Title: PPH – Pheophytinase, chloroplastic, Arabidopsis thaliana [Q9FFZ1]

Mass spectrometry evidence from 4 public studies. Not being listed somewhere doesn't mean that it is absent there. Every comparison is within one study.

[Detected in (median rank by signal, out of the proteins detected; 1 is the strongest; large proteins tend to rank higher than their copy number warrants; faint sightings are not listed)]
• seed | rank 2800 of 7800 (1 study)

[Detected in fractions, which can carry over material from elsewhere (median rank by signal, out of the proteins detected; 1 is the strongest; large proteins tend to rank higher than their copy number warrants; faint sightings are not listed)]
• seed, polysomes | rank 740 of 5300 (1 study)

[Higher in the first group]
• Cvi-0 vs Col-0, imbibed seeds, polysomal fraction, in seeds of Arabidopsis thaliana accession Cvi-0 vs seeds of Arabidopsis thaliana accession Col-0: 4.7x (n=3)
• carbon starvation vs control with carbon, in atg5 knockout, in Arabidopsis thaliana plants: quantified only in atg5 carbon starvation (n=4)
• carbon starvation vs control with carbon, in atg8 nine-gene mutant, in Arabidopsis thaliana plants: quantified only in atg8 carbon starvation (n=4)

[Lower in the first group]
• imbibed (48 h) vs freshly harvested seeds, polysomal fraction, in seeds of Arabidopsis thaliana accession Col-0: 27x (n=3)
• 48 h phosphate resupply vs continued phosphate starvation, in shoots of Arabidopsis thaliana seedlings: 3.4x (n=4)